# TRAM1 (Translocating chain-associated membrane protein 1) in Sus scrofa [A0A287AY88]

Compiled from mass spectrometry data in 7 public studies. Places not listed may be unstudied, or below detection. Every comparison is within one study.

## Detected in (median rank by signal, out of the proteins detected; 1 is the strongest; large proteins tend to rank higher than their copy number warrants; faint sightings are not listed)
lung — no. 1200 of 6100 (1 study)
anterior pituitary cells — no. 2200 of 6400 (1 study)
cecum — no. 1800 of 3500 (1 study)
pancreas — no. 2600 of 6500 (2 studies, 2100 to 3100)
pancreatic ductal organoids — no. 3500 of 8300 (1 study)
liver — no. 3600 of 5600 (1 study)

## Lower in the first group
endpoint after lavage and harmful ventilation vs before injury — lung biopsies of anaesthetised Yorkshire pigs — 3.9× (n=2)